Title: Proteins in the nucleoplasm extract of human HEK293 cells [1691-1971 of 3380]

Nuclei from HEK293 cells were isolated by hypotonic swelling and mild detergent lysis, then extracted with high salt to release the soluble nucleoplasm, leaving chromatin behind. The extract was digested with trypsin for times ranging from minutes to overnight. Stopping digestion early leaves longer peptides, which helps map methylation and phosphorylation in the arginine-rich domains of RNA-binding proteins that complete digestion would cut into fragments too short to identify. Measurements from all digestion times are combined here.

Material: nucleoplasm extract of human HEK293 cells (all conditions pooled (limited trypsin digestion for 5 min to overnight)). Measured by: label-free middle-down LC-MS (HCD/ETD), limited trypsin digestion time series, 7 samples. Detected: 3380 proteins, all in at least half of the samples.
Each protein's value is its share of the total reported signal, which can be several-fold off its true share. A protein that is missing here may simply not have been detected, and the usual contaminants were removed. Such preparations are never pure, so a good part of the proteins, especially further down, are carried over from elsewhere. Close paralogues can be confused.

SENP3 (Sentrin-specific protease 3): 43 ppm, annotated in: nucleus and nucleolus; CDK5 (Cyclin-dependent kinase 5): 43 ppm, annotated in: cytoplasm and nucleus; POLDIP2 (Polymerase delta-interacting protein 2): 43 ppm, annotated in: mitochondrion and nucleus; TIMM13 (Mitochondrial import inner membrane translocase subunit Tim13): 43 ppm, annotated in: mitochondrion; ALDH3A2 (Aldehyde dehydrogenase family 3 member A2): 43 ppm, annotated in: microsome membrane and endoplasmic reticulum; AFF4 (AF4/FMR2 family member 4): 43 ppm, detected in 6 of 7, annotated in: nucleus and chromosome; ABT1 (Activator of basal transcription 1): 43 ppm, annotated in: nucleus and nucleolus; DDRGK1 (DDRGK domain-containing protein 1): 42 ppm, annotated in: endoplasmic reticulum; MORF4L2 (Mortality factor 4-like protein 2): 42 ppm, annotated in: nucleus; DHX8 (ATP-dependent RNA helicase DHX8): 42 ppm, annotated in: nucleus; NUTF2 (Nuclear transport factor 2): 42 ppm, annotated in: cytoplasm and cytosol; STUB1 (E3 ubiquitin-protein ligase CHIP): 42 ppm, annotated in: cytoplasm and nucleus; PRPF38A (Pre-mRNA-splicing factor 38A): 42 ppm, annotated in: nucleus.
STK10 (Serine/threonine-protein kinase 10): 42 ppm, annotated in: cell membrane; TTLL12 (Tubulin--tyrosine ligase-like protein 12): 42 ppm, annotated in: cytoplasm and midbody; PREB (Guanine nucleotide-exchange factor SEC12): 42 ppm, annotated in: endoplasmic reticulum and nucleus; RHOG (Rho-related GTP-binding protein RhoG): 42 ppm, annotated in: cell membrane; WDR33 (pre-mRNA 3' end processing protein WDR33): 42 ppm, annotated in: nucleus; RCN2 (Reticulocalbin-2): 42 ppm, annotated in: endoplasmic reticulum; PSMD7 (26S proteasome non-ATPase regulatory subunit 7): 42 ppm; MTAP (S-methyl-5'-thioadenosine phosphorylase): 42 ppm, annotated in: cytoplasm and nucleus; FLII (Protein flightless-1 homolog): 42 ppm, annotated in: nucleus and cytoplasm; MRPL30 (Large ribosomal subunit protein uL30m): 42 ppm, annotated in: mitochondrion; MRPL22 (Large ribosomal subunit protein uL22m): 42 ppm, annotated in: mitochondrion; KIF14 (Kinesin-like protein KIF14): 41 ppm, detected in 6 of 7, annotated in: nucleus and cytoplasm; RBM5 (RNA-binding protein 5): 41 ppm, annotated in: nucleus.
OSBP (Oxysterol-binding protein 1): 41 ppm, annotated in: cytoplasm and cytosol; HDAC2 (Histone deacetylase 2): 41 ppm, annotated in: nucleus and cytoplasm; NCAPH (Condensin complex subunit 2): 41 ppm, annotated in: nucleus and cytoplasm; RNPEP (Aminopeptidase B): 41 ppm, annotated in: secreted; EMC8 (ER membrane protein complex subunit 8): 41 ppm, annotated in: endoplasmic reticulum; ZNF346 (Zinc finger protein 346): 41 ppm, annotated in: nucleus and nucleolus; WAPL (Wings apart-like protein homolog): 41 ppm, annotated in: nucleus and chromosome; CPD (Carboxypeptidase D): 41 ppm, annotated in: cell membrane; DBT (Lipoamide acyltransferase component of branched-chain alpha-keto acid dehydrogenase complex, mitochondrial): 41 ppm, annotated in: mitochondrion; SCO1 (Protein SCO1 homolog, mitochondrial): 41 ppm, annotated in: mitochondrion; LAMTOR5 (Ragulator complex protein LAMTOR5): 40 ppm, annotated in: lysosome and cytoplasm; MPST (3-mercaptopyruvate sulfurtransferase): 40 ppm, annotated in: cytoplasm and mitochondrion; PPP5C (Serine/threonine-protein phosphatase 5): 40 ppm, annotated in: nucleus and cytoplasm.
RECQL (ATP-dependent DNA helicase Q1): 40 ppm, detected in 5 of 7, annotated in: nucleus; ELOA (Elongin-A): 40 ppm, annotated in: nucleus; RAB21 (Ras-related protein Rab-21): 40 ppm, annotated in: endoplasmic reticulum and Golgi; RCL1 (RNA 3'-terminal phosphate cyclase-like protein): 40 ppm, annotated in: nucleus and nucleolus; CYFIP2 (Cytoplasmic FMR1-interacting protein 2): 40 ppm, annotated in: cytoplasm and nucleus; LSM8 (U6 snRNA-associated Sm-like protein LSm8): 40 ppm, annotated in: nucleus; MRPL32 (Large ribosomal subunit protein bL32m): 40 ppm, annotated in: mitochondrion; SEH1L (Nucleoporin SEH1): 40 ppm, annotated in: chromosome and centromere; BLM (RecQ-like DNA helicase BLM): 40 ppm, annotated in: nucleus; HSD17B8 ((3R)-3-hydroxyacyl-CoA dehydrogenase): 40 ppm, annotated in: mitochondrion; XAB2 (Pre-mRNA-splicing factor SYF1): 40 ppm, detected in 6 of 7, annotated in: nucleus; LRRC40 (Leucine-rich repeat-containing protein 40): 40 ppm; ZMYM3 (Zinc finger MYM-type protein 3): 40 ppm, annotated in: nucleus.
GPX1 (Glutathione peroxidase 1): 40 ppm, annotated in: cytoplasm and mitochondrion; LYPLA1 (Acyl-protein thioesterase 1): 40 ppm, annotated in: cytoplasm and cell membrane; CCDC59 (Thyroid transcription factor 1-associated protein 26): 40 ppm, annotated in: nucleus; GFM2 (Ribosome-releasing factor 2, mitochondrial): 40 ppm, annotated in: mitochondrion; ISCA2 (Iron-sulfur cluster assembly 2 homolog, mitochondrial): 40 ppm, annotated in: mitochondrion; JUN (Transcription factor Jun): 40 ppm, annotated in: nucleus; HMGN5 (High mobility group nucleosome-binding domain-containing protein 5): 40 ppm, annotated in: nucleus; ANAPC7 (Anaphase-promoting complex subunit 7): 40 ppm, annotated in: cytoplasm and cytoskeleton; WASHC2C (WASH complex subunit 2C): 40 ppm, annotated in: early endosome membrane and cell membrane; PLXNB2 (Plexin-B2): 40 ppm, annotated in: cell membrane; RNF20 (E3 ubiquitin-protein ligase BRE1A): 40 ppm, annotated in: nucleus; MPP2 (MAGUK p55 subfamily member 2): 39 ppm, annotated in: cytoplasm and cytoskeleton; ATP6V1E1 (V-type proton ATPase subunit E 1): 39 ppm, annotated in: apical cell membrane and cytoplasmic vesicle.
RAD23B (UV excision repair protein RAD23 homolog B): 39 ppm, annotated in: nucleus and cytoplasm; TMOD3 (Tropomodulin-3): 39 ppm, annotated in: cytoplasm and cytoskeleton; GCN1 (Stalled ribosome sensor GCN1): 39 ppm, annotated in: cytoplasm; STXBP1 (Syntaxin-binding protein 1): 39 ppm, annotated in: cytoplasm and cytosol; ADSS2 (Adenylosuccinate synthetase isozyme 2): 39 ppm, annotated in: cytoplasm and mitochondrion; ARPC5L (Actin-related protein 2/3 complex subunit 5-like protein): 39 ppm, annotated in: cytoplasm and cytoskeleton; SCAF8 (SR-related and CTD-associated factor 8): 39 ppm, annotated in: nucleus; PML (Protein PML): 39 ppm, annotated in: nucleus and nucleoplasm; RPAP3 (RNA polymerase II-associated protein 3): 39 ppm; BLVRA (Biliverdin reductase A): 39 ppm, annotated in: cytoplasm and cytosol; SSU72 (RNA polymerase II subunit A C-terminal domain phosphatase SSU72): 39 ppm, annotated in: nucleus and cytoplasm; VBP1 (Prefoldin subunit 3): 39 ppm, annotated in: cytoplasm and nucleus; NSD1 (Histone-lysine N-methyltransferase, H3 lysine-36 specific): 39 ppm, detected in 6 of 7, annotated in: nucleus and chromosome.
SAP130 (Histone deacetylase complex subunit SAP130): 39 ppm, annotated in: nucleus; DPF2 (Zinc finger protein ubi-d4): 39 ppm, annotated in: nucleus and cytoplasm; SLC12A2 (Solute carrier family 12 member 2): 39 ppm, annotated in: basolateral cell membrane; CD99 (CD99 antigen): 39 ppm, annotated in: membrane; SAMM50 (Sorting and assembly machinery component 50 homolog): 39 ppm, annotated in: mitochondrion and cytoplasm; TASOR (Protein TASOR): 38 ppm, annotated in: nucleus and chromosome; NOMO2/NOMO3/NOMO1 (BOS complex subunit NOMO2): 38 ppm, detected in 6 of 7, annotated in: endoplasmic reticulum; NHERF1 (Na(+)/H(+) exchange regulatory cofactor NHE-RF1): 38 ppm, annotated in: cytoplasm and apical cell membrane; CTR9 (RNA polymerase-associated protein CTR9 homolog): 38 ppm, annotated in: nucleus; TOMM22 (Mitochondrial import receptor subunit TOM22 homolog): 38 ppm, annotated in: mitochondrion; AIP (AH receptor-interacting protein): 38 ppm, annotated in: cytoplasm; ERCC4 (DNA repair endonuclease XPF): 38 ppm, detected in 5 of 7, annotated in: nucleus and chromosome; TPD52L2 (Tumor protein D54): 38 ppm.
PARD6G/PARD6B (Partitioning defective 6 homolog gamma): 38 ppm, annotated in: cytoplasm and cell membrane; PSMA1 (Proteasome subunit alpha type-1): 38 ppm, annotated in: cytoplasm and nucleus; KIF11 (Kinesin-like protein KIF11): 38 ppm, annotated in: cytoplasm and cytoskeleton; COA3 (Cytochrome c oxidase assembly factor 3 homolog, mitochondrial): 38 ppm, annotated in: mitochondrion; WRNIP1 (ATPase WRNIP1): 38 ppm, annotated in: nucleus and cytoplasm; PPIF (Peptidyl-prolyl cis-trans isomerase F, mitochondrial): 38 ppm, annotated in: mitochondrion; FAHD2A/FAHD2B (Oxaloacetate tautomerase FAHD2A, mitochondrial): 38 ppm, annotated in: mitochondrion; YME1L1 (ATP-dependent zinc metalloprotease YME1L1): 38 ppm, annotated in: mitochondrion; ETFDH (Electron transfer flavoprotein-ubiquinone oxidoreductase, mitochondrial): 38 ppm, annotated in: mitochondrion; EMC2 (ER membrane protein complex subunit 2): 38 ppm, annotated in: endoplasmic reticulum; TEX10 (Testis-expressed protein 10): 38 ppm, annotated in: nucleus and nucleoplasm; DPM1 (Dolichol-phosphate mannosyltransferase subunit 1): 38 ppm, annotated in: endoplasmic reticulum; MORC2 (ATPase MORC2): 37 ppm, annotated in: nucleus and cytoplasm.
MAPK3 (Mitogen-activated protein kinase 3): 37 ppm, annotated in: cytoplasm and nucleus; MPG (DNA-3-methyladenine glycosylase): 37 ppm, annotated in: cytoplasm and mitochondrion; JAGN1 (Protein jagunal homolog 1): 37 ppm, detected in 4 of 7, annotated in: endoplasmic reticulum; ADRM1 (Proteasomal ubiquitin receptor ADRM1): 37 ppm, annotated in: cytoplasm and nucleus; DLGAP5 (Disks large-associated protein 5): 37 ppm, annotated in: nucleus and cytoplasm; SLC4A1AP (Kanadaptin): 37 ppm, annotated in: nucleus and cytoplasm; HLTF (Helicase-like transcription factor): 37 ppm, annotated in: cytoplasm and nucleus; TFB1M (Dimethyladenosine transferase 1, mitochondrial): 37 ppm, annotated in: mitochondrion; SCRN1 (Secernin-1): 37 ppm, annotated in: cytoplasm; MRPS25 (Small ribosomal subunit protein mS25): 37 ppm, annotated in: mitochondrion; SDAD1 (Protein SDA1 homolog): 37 ppm, annotated in: nucleus and nucleolus; LIN28B (Protein lin-28 homolog B): 37 ppm, annotated in: nucleus and nucleolus; SLC7A5 (Large neutral amino acids transporter small subunit 1): 37 ppm, annotated in: apical cell membrane and cell membrane.
ARPC2 (Actin-related protein 2/3 complex subunit 2): 37 ppm, annotated in: cytoplasm and cytoskeleton; ARPC5 (Actin-related protein 2/3 complex subunit 5): 37 ppm, annotated in: cytoplasm and cytoskeleton; PFDN6 (Prefoldin subunit 6): 37 ppm; TMX3 (Protein disulfide-isomerase TMX3): 37 ppm, annotated in: endoplasmic reticulum; MRPL48 (Large ribosomal subunit protein mL48): 37 ppm, annotated in: mitochondrion; ACTR1A (Alpha-centractin): 37 ppm, detected in 6 of 7, annotated in: cytoplasm and cytoskeleton; RAP1A (Ras-related protein Rap-1A): 37 ppm, annotated in: cell membrane and cytoplasm; NDUFA13 (NADH dehydrogenase [ubiquinone] 1 alpha subcomplex subunit 13): 36 ppm, annotated in: mitochondrion and nucleus; NSDHL (Sterol-4-alpha-carboxylate 3-dehydrogenase, decarboxylating): 36 ppm, annotated in: endoplasmic reticulum and lipid droplet; NBN (Nibrin): 36 ppm, annotated in: nucleus and chromosome; KATNAL2 (Katanin p60 ATPase-containing subunit A-like 2): 36 ppm, annotated in: cytoplasm and cytoskeleton; SH3BGRL3 (SH3 domain-binding glutamic acid-rich-like protein 3): 36 ppm, annotated in: cytoplasm and cytosol; PDCD4 (Programmed cell death protein 4): 36 ppm, annotated in: nucleus and cytoplasm.
CUL1 (Cullin-1): 36 ppm; RAI14 (Ankycorbin): 36 ppm, detected in 6 of 7, annotated in: cytoplasm and cytoskeleton; HMGN4 (High mobility group nucleosome-binding domain-containing protein 4): 36 ppm, annotated in: nucleus; PACSIN2 (Protein kinase C and casein kinase substrate in neurons protein 2): 36 ppm, annotated in: cytoplasm and cytoskeleton; RNASEH2A (Ribonuclease H2 subunit A): 36 ppm, annotated in: nucleus; MRPL33 (Large ribosomal subunit protein bL33m): 36 ppm, annotated in: mitochondrion; CCDC55 (Coiled-coil domain containing 55, isoform CRA_a): 36 ppm, detected in 6 of 7; EPS15L1 (Epidermal growth factor receptor substrate 15-like 1): 36 ppm, annotated in: cell membrane and nucleus; NDC1 (Nucleoporin NDC1): 36 ppm, annotated in: nucleus and nuclear pore complex; COIL (Coilin): 36 ppm, annotated in: nucleus and cajal body; EP400 (E1A-binding protein p400): 36 ppm, annotated in: nucleus; SS18 (Protein SSXT): 36 ppm, annotated in: nucleus; SFSWAP (Splicing factor, suppressor of white-apricot homolog): 36 ppm, annotated in: nucleus.
NUP85 (Nuclear pore complex protein Nup85): 36 ppm, annotated in: nucleus and nuclear pore complex; ARID3B (AT-rich interactive domain-containing protein 3B): 36 ppm, annotated in: nucleus; C11orf98 (Uncharacterized protein C11orf98): 36 ppm; LASP1 (LIM and SH3 domain protein 1): 36 ppm, annotated in: cytoplasm and cell cortex; MRPS33 (Small ribosomal subunit protein mS33): 36 ppm, annotated in: mitochondrion; YAP1 (Transcriptional coactivator YAP1): 36 ppm, annotated in: cytoplasm and nucleus; STX5 (Syntaxin-5): 35 ppm, annotated in: endoplasmic reticulum and Golgi; NOSIP (Nitric oxide synthase-interacting protein): 35 ppm, annotated in: cytoplasm and nucleus; RBM12B (RNA-binding protein 12B): 35 ppm, detected in 5 of 7; KDM6A (Lysine-specific demethylase 6A): 35 ppm, annotated in: nucleus; TMEM109 (Voltage-gated monoatomic cation channel TMEM109): 35 ppm, annotated in: nucleus and endoplasmic reticulum; PLPBP (Pyridoxal phosphate homeostasis protein): 35 ppm; MRPL51 (Large ribosomal subunit protein mL51): 35 ppm, annotated in: mitochondrion.
SMC6 (Structural maintenance of chromosomes protein 6): 35 ppm, annotated in: nucleus and chromosome; POLD1 (DNA polymerase delta catalytic subunit): 35 ppm, annotated in: nucleus; PTMS (Parathymosin): 35 ppm, detected in 6 of 7; LMAN2 (Vesicular integral-membrane protein VIP36): 35 ppm, detected in 6 of 7, annotated in: endoplasmic reticulum and Golgi; COPS4 (COP9 signalosome complex subunit 4): 35 ppm, annotated in: cytoplasm and nucleus; ZC3H15 (Zinc finger CCCH domain-containing protein 15): 35 ppm, detected in 6 of 7, annotated in: cytoplasm and nucleus; PSMA5 (Proteasome subunit alpha type-5): 34 ppm, annotated in: cytoplasm and nucleus; EI24 (Etoposide-induced protein 2.4 homolog): 34 ppm, annotated in: nucleus and cytoplasm; NAE1 (NEDD8-activating enzyme E1 regulatory subunit): 34 ppm, annotated in: cell membrane; EMC10 (ER membrane protein complex subunit 10): 34 ppm, annotated in: endoplasmic reticulum and secreted; AP1M1 (AP-1 complex subunit mu-1): 34 ppm, annotated in: Golgi and cytoplasmic vesicle; KMT2A (Histone-lysine N-methyltransferase 2A): 34 ppm, annotated in: nucleus; ARL6IP4 (ADP-ribosylation factor-like protein 6-interacting protein 4): 34 ppm, annotated in: nucleus and nucleolus.
CAPN2 (Calpain-2 catalytic subunit): 34 ppm, annotated in: cytoplasm and cell membrane; LIN9 (Protein lin-9 homolog): 34 ppm, annotated in: nucleus and nucleoplasm; RPF1 (Ribosome production factor 1): 34 ppm, annotated in: nucleus and nucleolus; RFX5 (DNA-binding protein RFX5): 34 ppm, annotated in: nucleus; LARP1 (La-related protein 1): 34 ppm, annotated in: cytoplasm and cytoplasmic granule; EMC7 (Endoplasmic reticulum membrane protein complex subunit 7): 34 ppm, annotated in: endoplasmic reticulum; CAPNS1 (Calpain small subunit 1): 34 ppm, annotated in: cytoplasm and cell membrane; ZNF687 (Zinc finger protein 687): 33 ppm, annotated in: cytoplasm and nucleus; TAF4 (Transcription initiation factor TFIID subunit 4): 33 ppm, annotated in: nucleus; SMAD5 (Mothers against decapentaplegic homolog 5): 33 ppm, annotated in: cytoplasm and nucleus; FNBP4 (Formin-binding protein 4): 33 ppm; INTS1 (Integrator complex subunit 1): 33 ppm, annotated in: nucleus; IMP3 (U3 small nucleolar ribonucleoprotein protein IMP3): 33 ppm, annotated in: nucleus and nucleolus.
COQ8A (Atypical kinase COQ8A, mitochondrial): 33 ppm, annotated in: mitochondrion; COLGALT1 (Procollagen galactosyltransferase 1): 33 ppm, annotated in: endoplasmic reticulum; EARS2 (Nondiscriminating glutamyl-tRNA synthetase EARS2, mitochondrial): 33 ppm, annotated in: mitochondrion; ARID4B (AT-rich interactive domain-containing protein 4B): 33 ppm, annotated in: nucleus and cytoplasm; NT5DC2 (5'-nucleotidase domain-containing protein 2): 33 ppm, annotated in: cytoplasm; LSM2 (U6 snRNA-associated Sm-like protein LSm2): 33 ppm, annotated in: nucleus; SETD2 (Histone-lysine N-methyltransferase SETD2): 33 ppm, annotated in: nucleus and chromosome; SSR3 (Translocon-associated protein subunit gamma): 33 ppm, annotated in: endoplasmic reticulum; SYNE2 (Nesprin-2): 33 ppm, annotated in: nucleus and sarcoplasmic reticulum membrane; GATB (Glutamyl-tRNA(Gln) amidotransferase subunit B, mitochondrial): 33 ppm, annotated in: mitochondrion; ZC3HC1 (Zinc finger C3HC-type protein 1): 33 ppm, annotated in: nucleus; VPS11 (Vacuolar protein sorting-associated protein 11 homolog): 33 ppm, detected in 4 of 7, annotated in: endosome and late endosome membrane; RSRC2 (Arginine/serine-rich coiled-coil protein 2): 33 ppm.
CIT (Citron Rho-interacting kinase): 33 ppm, annotated in: cytoplasm; COPE (Coatomer subunit epsilon): 33 ppm, annotated in: cytoplasm and Golgi; SLC25A24 (Mitochondrial adenyl nucleotide antiporter SLC25A24): 33 ppm, annotated in: mitochondrion; CUL3 (Cullin-3): 33 ppm, annotated in: nucleus and Golgi; RFC3 (Replication factor C subunit 3): 33 ppm, annotated in: nucleus; PICALM (Phosphatidylinositol-binding clathrin assembly protein): 33 ppm, detected in 6 of 7, annotated in: cell membrane and membrane; BPHL (Serine hydrolase BPHL): 32 ppm, annotated in: mitochondrion; ABCF2 (ATP-binding cassette sub-family F member 2): 32 ppm; MTX2 (Metaxin-2): 32 ppm, annotated in: mitochondrion; IDH1 (Isocitrate dehydrogenase [NADP] cytoplasmic): 32 ppm, annotated in: cytoplasm and cytosol; UBE2L3 (Ubiquitin-conjugating enzyme E2 L3): 32 ppm, annotated in: nucleus and cytoplasm; CENPU (Centromere protein U): 32 ppm, annotated in: cytoplasm and nucleus; WIZ (Protein Wiz): 32 ppm, detected in 6 of 7, annotated in: nucleus.
OCIAD1 (OCIA domain-containing protein 1): 32 ppm, annotated in: endosome; NDUFA4 (Cytochrome c oxidase subunit NDUFA4): 32 ppm, annotated in: mitochondrion; NUSAP1 (Nucleolar and spindle-associated protein 1): 32 ppm, annotated in: cytoplasm and nucleus; RBMS1 (RNA-binding motif, single-stranded-interacting protein 1): 32 ppm, annotated in: nucleus; TBCB (Tubulin-folding cofactor B): 32 ppm, annotated in: cytoplasm and cytoskeleton; KIF20A (Kinesin-like protein KIF20A): 32 ppm, annotated in: Golgi and cytoplasm; HARS1 (Histidine--tRNA ligase, cytoplasmic): 32 ppm, annotated in: cytoplasm; NDUFC2 (NADH dehydrogenase [ubiquinone] 1 subunit C2): 32 ppm, annotated in: mitochondrion; PCM1 (Pericentriolar material 1 protein): 32 ppm, annotated in: cytoplasm and cytoskeleton; AK3 (GTP:AMP phosphotransferase AK3, mitochondrial): 32 ppm, annotated in: mitochondrion; PARD3 (Partitioning defective 3 homolog): 32 ppm, detected in 6 of 7, annotated in: cytoplasm and endomembrane system; PRKACA (cAMP-dependent protein kinase catalytic subunit alpha): 32 ppm, annotated in: cytoplasm and cell membrane; AP1B1 (AP-1 complex subunit beta-1): 32 ppm, annotated in: Golgi and cytoplasmic vesicle.
CSNK2B (Casein kinase II subunit beta): 32 ppm, annotated in: nucleus; CHMP2B (Charged multivesicular body protein 2b): 32 ppm, annotated in: cytoplasm and cytosol; MTPAP (Poly(A) RNA polymerase, mitochondrial): 32 ppm, annotated in: cytoplasm and mitochondrion; EMC4 (ER membrane protein complex subunit 4): 31 ppm, annotated in: endoplasmic reticulum; EIF2AK2 (Interferon-induced, double-stranded RNA-activated protein kinase): 31 ppm, annotated in: cytoplasm and nucleus; UBQLN4 (Ubiquilin-4): 31 ppm, annotated in: nucleus and cytoplasm; PNKP (Bifunctional polynucleotide phosphatase/kinase): 31 ppm, annotated in: nucleus and chromosome; ETHE1 (Persulfide dioxygenase ETHE1, mitochondrial): 31 ppm, annotated in: cytoplasm and nucleus; PARN (Poly(A)-specific ribonuclease PARN): 31 ppm, annotated in: nucleus and cytoplasm; GTSE1 (G2 and S phase-expressed protein 1): 31 ppm, annotated in: cytoplasm and cytoskeleton; PFN2 (Profilin-2): 31 ppm, annotated in: cytoplasm and cytoskeleton; ASNS (Asparagine synthetase [glutamine-hydrolyzing]): 31 ppm; SEC63 (Translocation protein SEC63 homolog): 31 ppm, annotated in: endoplasmic reticulum.
COX6C (Cytochrome c oxidase subunit 6C): 31 ppm, annotated in: mitochondrion; ISY1 (Pre-mRNA-splicing factor ISY1 homolog): 31 ppm, detected in 6 of 7, annotated in: nucleus; WDR75 (WD repeat-containing protein 75): 31 ppm, annotated in: nucleus and nucleolus; TERF2 (Telomeric repeat-binding factor 2): 31 ppm, annotated in: nucleus and chromosome; PAFAH1B2 (Platelet-activating factor acetylhydrolase IB subunit alpha2): 31 ppm, detected in 6 of 7, annotated in: cytoplasm; UFD1 (Ubiquitin recognition factor in ER-associated degradation protein 1): 31 ppm, annotated in: nucleus and cytoplasm; EXOSC2 (Exosome complex component RRP4): 31 ppm, annotated in: cytoplasm and nucleus; TSN (Translin): 31 ppm, annotated in: cytoplasm and nucleus; CMTR1 (Cap-specific mRNA (nucleoside-2'-O-)-methyltransferase 1): 31 ppm, annotated in: nucleus; PSEN2 (Presenilin-2): 31 ppm, annotated in: endoplasmic reticulum and Golgi; PHRF1 (PHD and RING finger domain-containing protein 1): 30 ppm; USP48 (Ubiquitin carboxyl-terminal hydrolase 48): 30 ppm, annotated in: cytoplasm and nucleus; UGGT1 (UDP-glucose:glycoprotein glucosyltransferase 1): 30 ppm, annotated in: endoplasmic reticulum.
NOM1 (Nucleolar MIF4G domain-containing protein 1): 30 ppm, annotated in: nucleus and nucleolus; EIF4EBP1 (Eukaryotic translation initiation factor 4E-binding protein 1): 30 ppm, annotated in: cytoplasm and nucleus; MORF4L1 (Mortality factor 4-like protein 1): 30 ppm, annotated in: nucleus; MICOS13 (MICOS complex subunit MIC13): 30 ppm, annotated in: mitochondrion; IBA57 (Iron-sulfur cluster assembly factor IBA57, mitochondrial): 30 ppm, annotated in: mitochondrion; CARM1 (Histone-arginine methyltransferase CARM1): 30 ppm, annotated in: nucleus and cytoplasm; SGPL1 (Sphingosine-1-phosphate lyase 1): 30 ppm, detected in 6 of 7, annotated in: endoplasmic reticulum; SMARCD1 (SWI/SNF-related matrix-associated actin-dependent regulator of chromatin subfamily D member 1): 30 ppm, annotated in: nucleus; NFYC (Nuclear transcription factor Y subunit gamma): 30 ppm, annotated in: nucleus; SNAP23 (Synaptosomal-associated protein 23): 30 ppm, annotated in: cell membrane and synapse; MSH3 (DNA mismatch repair protein Msh3): 30 ppm; RFC5 (Replication factor C subunit 5): 30 ppm, annotated in: nucleus; MRPL21 (Large ribosomal subunit protein bL21m): 30 ppm, annotated in: mitochondrion.
UBXN1 (UBX domain-containing protein 1): 30 ppm, annotated in: cytoplasm; CBX8 (Chromobox protein homolog 8): 30 ppm, annotated in: nucleus; PPP1R9B (Neurabin-2): 30 ppm, annotated in: cytoplasm and cytoskeleton; HLA-C/HLA-B (HLA class I histocompatibility antigen, C alpha chain): 30 ppm, detected in 6 of 7, annotated in: cell membrane and endoplasmic reticulum; CAD (Multifunctional protein CAD): 30 ppm, annotated in: cytoplasm and nucleus; HIP1 (Huntingtin-interacting protein 1): 30 ppm, annotated in: cytoplasm and nucleus; ARID2 (AT-rich interactive domain-containing protein 2): 30 ppm, annotated in: nucleus; EIF4E (Eukaryotic translation initiation factor 4E): 30 ppm, annotated in: cytoplasm and p-body; CBS (Cystathionine beta-synthase): 30 ppm, annotated in: cytoplasm and nucleus; MYO6 (Unconventional myosin-VI): 30 ppm, annotated in: Golgi and nucleus; SRM (Spermidine synthase): 30 ppm; PCCB (Propionyl-CoA carboxylase beta chain, mitochondrial): 30 ppm, annotated in: mitochondrion; PAK4 (Serine/threonine-protein kinase PAK 4): 30 ppm, annotated in: cytoplasm.
KMT2D (Histone-lysine N-methyltransferase 2D): 30 ppm, annotated in: nucleus; AP3B1 (AP-3 complex subunit beta-1): 30 ppm, detected in 5 of 7, annotated in: cytoplasmic vesicle and clathrin-coated vesicle membrane; ACTN1 (Alpha-actinin-1): 29 ppm, annotated in: cytoplasm and cytoskeleton; YBX3 (Y-box-binding protein 3): 29 ppm, annotated in: cytoplasm and nucleus; KCTD12 (BTB/POZ domain-containing protein KCTD12): 29 ppm, detected in 5 of 7, annotated in: presynaptic cell membrane and postsynaptic cell membrane; UPF2 (Regulator of nonsense transcripts 2): 29 ppm, annotated in: cytoplasm and perinuclear region; SDF2L1 (Stromal cell-derived factor 2-like protein 1): 29 ppm, annotated in: endoplasmic reticulum; MRPL35 (Large ribosomal subunit protein bL35m): 29 ppm, annotated in: mitochondrion.